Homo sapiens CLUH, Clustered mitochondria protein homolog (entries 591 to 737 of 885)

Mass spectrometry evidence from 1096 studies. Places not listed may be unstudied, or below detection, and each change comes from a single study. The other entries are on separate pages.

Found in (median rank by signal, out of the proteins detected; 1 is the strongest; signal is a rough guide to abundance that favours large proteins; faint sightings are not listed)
- pancreatic tumor  #4000 of 8200 (2 studies, 3800 to 4200)
- hepatic stellate cells  #3500 of 6400 (1 study)
- valve interstitial cells  #3900 of 7600 (1 study)
- LGG275 astrocytoma cells  #3300 of 5300 (1 study)
- iPSC-derived microglia  #3700 of 6700 (2 studies)
- BT40 cells  #3100 of 4600 (1 study)
- leukemic stem/progenitor cells  #4100 of 7800 (1 study)
- PEO1 cells  #3800 of 6300 (1 study)
- ovarian tumor  #4100 of 7300 (3 studies, 1900 to 4700)
- intestinal organoid monolayers (Homo sapiens with microbial community)  #3900 of 6300 (1 study)
- CD4+ CAR-T cells  #3500 of 5100 (1 study)
- pleura  #3600 of 5500 (1 study)
- mobilized peripheral blood CD34+ cells  #4600 of 8300 (1 study)
- peripheral blood AML blasts  #3700 of 5500 (1 study)
- peripheral blood leukemia cells  #3800 of 5600 (3 studies, 3500 to 4000)
- mammary xenograft tumor (Homo sapiens with Mus musculus)  #4700 of 8100 (1 study)
- iPSC-derived dopaminergic neurons  #5600 of 8800 (1 study)

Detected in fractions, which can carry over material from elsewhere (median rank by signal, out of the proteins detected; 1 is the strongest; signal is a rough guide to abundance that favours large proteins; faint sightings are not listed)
- Huh7 cells, cytoplasm  #200 of 5700 (1 study)
- K562 cells, NP-40-soluble fraction  #370 of 5400 (1 study)
- H1975 cells, culture medium  #210 of 1200 (1 study)
- MDA-MB-231 cells, sheddome supernatant  #300 of 2100 (1 study)
- blood serum, depleted of abundant proteins  #240 of 1200 (1 study)
- DiFi cells, extracellular nanoparticles  #260 of 1300 (1 study)
- fibroblasts, cytosol  #560 of 6100 (1 study)
- fibroblasts, cytosol (Homo sapiens with Murine respirovirus)  #580 of 5900 (1 study)
- metastatic melanoma tissue, extracellular vesicles  #610 of 6000 (1 study)
- HEK293T cells, gel filtration complex fractions  #310 of 1500 (1 study)
- MIA PaCa-2 cells, soluble fraction  #380 of 2000 (1 study)
- RT4 cells, amyloid fraction  #320 of 1300 (1 study)
- cancer-associated fibroblasts, culture medium  #580 of 4100 (1 study)
- MCF-7 cells, extracellular vesicles  #460 of 2300 (2 studies, 290 to 620)
- HCT116 cells, cytoplasm  #530 of 3000 (2 studies, 220 to 840)
- PC-3 cells, extracellular vesicles  #610 of 3600 (1 study)
- LNCaP cells, extracellular vesicles  #660 of 3800 (1 study)
- BLaER1 cells, chromatin  #770 of 4800 (1 study)
- lung cancer cell lines, culture medium  #720 of 4100 (1 study)
- liver, microsomes  #700 of 3800 (1 study)
- HEK293 cells, cytosol  #670 of 3500 (1 study)
- colorectal cancer cell lines, culture medium  #750 of 4100 (1 study)
- pancreatic cancer cell lines, culture medium  #750 of 4100 (1 study)
- T128 cells, cell surface  #620 of 2800 (1 study)
- PNT2 cells, membranes  #660 of 3000 (1 study)
- HEK293 cells, soluble fraction  #840 of 4300 (1 study)
- MIA PaCa-2 cells, culture medium  #670 of 2500 (1 study)
- HNSCC cell lines, culture medium  #720 of 3000 (1 study)
- MDA-MB-468 cells, culture medium  #670 of 2400 (1 study)
- Expi293F cells, extracellular vesicles  #760 of 2900 (1 study)
- Jurkat cells, extracellular vesicles  #860 of 3600 (1 study)
- HEK293T cells, microsomes  #1200 of 6400 (1 study)
- iPSC-derived astrocytes, culture medium  #860 of 3100 (1 study)
- virions (Zaire ebolavirus with Homo sapiens)  #910 of 3300 (1 study)
- fibroblasts, organelles (Homo sapiens with Murine respirovirus)  #1400 of 6700 (1 study)
- bronchial epithelial cells, mucus  #1100 of 4000 (1 study)
- fibroblasts, organelles  #1500 of 6700 (1 study)
- HEK293F cells, cytoplasm  #1500 of 5700 (1 study)
- naive pluripotent stem cells, chromatin  #1500 of 5600 (1 study)
- LS1034 cells, culture medium  #1500 of 5700 (1 study)
- fibroblasts, nucleus (Homo sapiens with Murine respirovirus)  #2000 of 6600 (1 study)
- angular gyrus, sarkosyl-insoluble fraction  #2200 of 7500 (1 study)

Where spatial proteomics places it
- cytosol  NCI-H2009 cells, SGBS adipocytes
- cytosol, including cytoskeleton  HCC827 cells
- ribosome  CFBE41o- cells

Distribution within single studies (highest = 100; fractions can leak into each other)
- SK-BR-3 cells 100, HCC1954 cells 72, BT-549 cells 71, HCC1937 cells 69, down to HCC70 cells 49
- induced pluripotent stem cells 100, foreskin fibroblasts 50, embryoid bodies 49
- embryonic stem cells 100, foreskin fibroblasts 74, embryoid bodies 55
- UT-7 cells 100, U-937 cells 95, SIG-M5 cells 93, OCI-AML2 cells 93, down to Kasumi-1 cells 37
- SH-4 cells 100, SK-MEL-1 cells 79, SK-MEL-3 cells 64, G-361 cells 48, down to RPMI-7951 cells 30
- KYSE-270 cells 100, SU.86.86 cells 67, TT cells 41, COR-L24 cells 35
- NUGC cells 100, MKN cells 81, HFE cells 33
- CAL-33 cells 100, HEK293T cells 75, Jurkat cells 55, SK-N-AS cells 31
- pelvis 100, vertebra 89, skull 47
- adipocytes 100, white adipose tissue 62, stromal vascular fraction 24
- HCT116 cells 100, HEK293T cells 64, U2OS cells 51, RPE1 cells 41
- HuH-1 cells 100, HuH-6 cells 88, HLF cells 61, PH5CH hepatocytes 59, down to SNU-182 cells 12
- NCI-H1975 cells 100, BLM cells 98, MCF7 cells 66, Jurkat cells 58, down to LPS141 cells 38
- MIA PaCa-2 cells 100, PANC-1 cells 50, SW1990 cells 47, AsPC-1 cells 44, down to HPAC cells 29
- MCF7 cells 100, K562 cells 94, A549 cells 80, RKO cells 66, down to Jurkat cells 19
- HuH-1 cells 100, Huh-6 cells 88, PH5CM-LTb1 cells 74, PH5CH-LTm cells 69, down to SNU-182 cells 11
- JHOC-5 cells 100, A2780 cells 86, ES-2 cells 85, OVSAHO cells 76, down to IGROV1 cells 47
- fractions of neural stem cells: cytosol 100, whole 81, nucleus 30
- fractions of HEK293T cells: whole 100, microsomes 74, SEC61b-positive ER membrane vesicles 53
- fractions of MDA-MB-231 cells: small extracellular vesicles 100, blebbisomes 71, motile vesicles 60, large extracellular vesicles 46

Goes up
- EBV infection (2 days) vs uninfected, in primary B cells isolated from human peripheral blood and cultured: 3.4-fold (n=3)
- EBV infection (4 days) vs uninfected, in primary B cells isolated from human peripheral blood and cultured: 4.1-fold (n=3)
- EBV infection (7 days) vs uninfected, in primary B cells isolated from human peripheral blood and cultured: 3.3-fold (n=3)
- EBV infection (28 days) vs uninfected, in primary B cells isolated from human peripheral blood and cultured: 2.8-fold (n=3)
- TNFa-mix vs untreated, in human Caco-2 cells: 1.7-fold (n=6)
- SARS-CoV-2 infection (24 h) vs mock, in human Calu-3 cells: 1.6-fold (n=3)
- 96 h after BCR stimulation vs before stimulation, in primary chronic lymphocytic leukemia B cells from peripheral blood of patients, cultured ex vivo: 4.6-fold (n=6)
- colon tumour vs non-tumour mucosa, in extracellular vesicles isolated from the interstitium of human colon tissue: 2.1-fold (n=10)
- rosiglitazone vs solvent control, in adipocytes differentiated in culture from stromal vascular fraction cells of human subcutaneous adipose tissue: 4.4-fold (n=7)
- DAP5 shRNA knockdown vs non-targeting shRNA, in human H9 embryonic stem cells grown on Matrigel after passage on mouse feeder fibroblasts: 2-fold (n=4)
- BRG1 knockout after 8 months vs early time point, in human HCT116 colorectal cancer cells: 1.5-fold (n=2)
- MG132 vs DMSO in cysteine-free medium, in human HEK293T cells: 1.9-fold (n=4)
- elafibranor (5x Cmax, 7 days) vs DMSO vehicle, in 3D spheroids of primary human hepatocytes: 1.7-fold (n=5)
- iPSC 201B7 vs parental dermal fibroblasts, in human induced pluripotent stem cells 201B7 vs human dermal fibroblasts HDF1388 in culture: 2.7-fold (n=3)
- lesional vs non-lesional skin of psoriasis patients, in laser-microdissected inner epidermis (excluding stratum corneum) of human skin biopsies: 1.9-fold (n=8)
- lesional psoriasis skin vs healthy control skin, in laser-microdissected inner epidermis (excluding stratum corneum) of human skin biopsies: 1.9-fold (n=8)
- JC polyomavirus infection (day 14) vs mock infection, in small extracellular vesicles from the supernatant of human iPSC-derived astrocytes: quantified only in JCPyV D14 (n=4)
- JC polyomavirus infection (day 21) vs mock infection, in small extracellular vesicles from the supernatant of human iPSC-derived astrocytes: quantified only in JCPyV D21 (n=4)
- passage 0 vs day 17 of differentiation, in human induced pluripotent stem cells differentiated into keratinocytes in culture: 1.7-fold (n=5)
- chronic BRAF-inhibitor resistant vs parental, both DMSO-treated, in human K029A melanoma cells: 1.4-fold (n=3)
- pitavastatin plus GGPP vs pitavastatin alone, in BRAF-inhibitor resistant cells, in human K029A melanoma cells: 1.4-fold (n=3)
- stimulation (anti-CD3/CD28, IL-12, IL-18, 18 h) vs IL-2 only, in IL-2 expanded human MAIT cells isolated from blood and cultured: 3.6-fold (n=4)
- radioresistant OE33R vs parental radiosensitive OE33P, in human OE33 oesophageal adenocarcinoma cells: 1.6-fold (n=4)
- long-term zinc treatment vs untreated, in human PC-3 prostate cancer cells: 1.8-fold (n=3)
- 12 h after enzymatic dissociation vs undissociated monolayer, in human induced pluripotent stem cell-derived retinal pigment epithelium monolayers: 1.6-fold (n=3)
- 48 h after enzymatic dissociation vs undissociated monolayer, in human induced pluripotent stem cell-derived retinal pigment epithelium monolayers: 1.7-fold (n=3)
- rosiglitazone vs DMSO (4 days), in in vitro differentiated human SGBS adipocytes: 2-fold (n=4)
- 10 µM TBBPS vs DMSO (4 days), in in vitro differentiated human SGBS adipocytes: 1.8-fold (n=4)
- 10 µM TCBPS vs DMSO (4 days), in in vitro differentiated human SGBS adipocytes: 1.7-fold (n=4)
- rosiglitazone vs DMSO (8 days), in in vitro differentiated human SGBS adipocytes: 2.1-fold (n=3); this study has 2 more such comparisons
- 2 days after wounding vs 1 day after wounding, in full-thickness skin biopsies from leg wounds of healthy older adults: 1.7-fold (n=14)
- 7 days after wounding vs 1 day after wounding, in full-thickness skin biopsies from leg wounds of healthy older adults: 1.5-fold (n=14)
- chronic vs acute stimulation at day 6, in in vitro stimulated primary human T cells: 1.9-fold (n=3)
- chronic vs acute stimulation at day 8, in in vitro stimulated primary human T cells: 2.1-fold (n=3)
- TNF plus cycloheximide (4 h) vs before treatment, in culture supernatant of human THP-1 cells: 3.5-fold (n=4)

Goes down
- 6 Gy irradiation (48 h) vs untreated, in PBRM1 knockout cells, in human 1BR3-hTERT immortalized fibroblasts: 1.5-fold (n=2)
- vemurafenib (24 h) vs untreated, in human A375 melanoma cells: 1.5-fold (n=3)
- gefitinib (48 h) vs untreated, both with control siRNA, in human A431 epidermoid carcinoma cells: 1.3-fold (n=3)
- doxycycline-induced EWSR1-FLI1 knockdown vs untreated, in human A673 Ewing sarcoma cells with doxycycline-inducible EWSR1-FLI1 shRNA: 1.6-fold (n=3)
- term vs second trimester gestation, in extracellular vesicles isolated from human amniotic fluid: 2.6-fold (n=6)
- ulcerative colitis affected area vs control, in ascending colon biopsies from pediatric patients: 2.2-fold (n=30)
- 24 h after induction vs uninduced, both DMSO vehicle, in chromatin fraction of human BLaER1 cells: 1.6-fold (n=3)
- prototypic OROV BeAn infection vs mock, in brain organoids derived from human induced pluripotent stem cells: 2.2-fold (n=3)
- novel reassortant OROV infection vs mock, in brain organoids derived from human induced pluripotent stem cells: 2.1-fold (n=3)
- TWS119 (7 µmol/L) vs DMSO, in chronically stimulated human primary CD8+ T cells expanded in culture: 2.1-fold (n=3)
- day 25 vs day 0 of differentiation, in human cerebral organoids derived from stem cells: 1.8-fold (n=4)
- day 43 vs day 0 of differentiation, in human cerebral organoids derived from stem cells: 2-fold (n=4)
- day 70 vs day 0 of differentiation, in human cerebral organoids derived from stem cells: 1.7-fold (n=4)
- day 120 vs day 0 of differentiation, in human cerebral organoids derived from stem cells: 1.6-fold (n=4)
- cortical organoids (IDMA medium) vs undifferentiated iPSCs, in 10-week cortical organoids differentiated from human induced pluripotent stem cells vs human induced pluripotent stem cells (UCLiOO017-A-1 line): 2.5-fold (n=3)
- cortical organoids (BrainPhys medium) vs undifferentiated iPSCs, in 10-week cortical organoids differentiated from human induced pluripotent stem cells vs human induced pluripotent stem cells (UCLiOO017-A-1 line): 2.4-fold (n=3)
- omipalisib vs DMSO, in CT5-3hTERT cancer-associated fibroblast spheroids: 1.5-fold (n=3)
- Torin vs DMSO, in cultured human cells (FamB set): 1.4-fold (n=4)
- STM METTL3 inhibitor vs DMSO, in cultured human cells: 1.3-fold (n=4)
- 14 days of differentiation (PBS) vs undifferentiated, in human neural stem cells differentiated in culture for 14 days vs human neural stem cells in culture: 1.6-fold (n=3)
- 3D bioreactor vs 2D plate culture, exomeres, in conditioned medium of human DiFi colorectal cancer cells: 5-fold (n=3)
- embryoid bodies vs iPSCs, in embryoid bodies differentiated from human hi12 iPSCs vs human hi12 induced pluripotent stem cells: 2-fold (n=3)
- embryoid body differentiation vs undifferentiated stem cells, in embryoid bodies differentiated from human H9 embryonic stem cells vs human H9 embryonic stem cells: 1.8-fold (n=3)
- embryoid body differentiation vs undifferentiated stem cells, in embryoid bodies differentiated from human HS980 embryonic stem cells vs human HS980 embryonic stem cells: 1.4-fold (n=3)
- doxycycline-induced EWSR1-FLI1 knockdown vs untreated, in human EW-22 Ewing sarcoma cells with doxycycline-inducible EWSR1-FLI1 shRNA: 1.5-fold (n=3)
- doxycycline-induced EWSR1-FLI1 knockdown vs untreated, in human EW-7 Ewing sarcoma cells with doxycycline-inducible EWSR1-FLI1 shRNA: 1.7-fold (n=3)
- Alzheimer's disease (Braak 4-6) vs non-demented controls (Braak 0-3), in frontal cortex tissue homogenates from human donors: 1.7-fold (n=30)
- cerebral amyloid angiopathy vs non-demented controls (Braak 0-3), in frontal cortex tissue homogenates from human donors: 2.7-fold (n=5)
- YRDC knockdown vs control knockdown, both in high threonine medium, in human GSC456 glioblastoma stem cells: 1.3-fold (n=4)
- MRPS27 knockout vs wild type, in human HEK293 cells: 5.8-fold (n=4)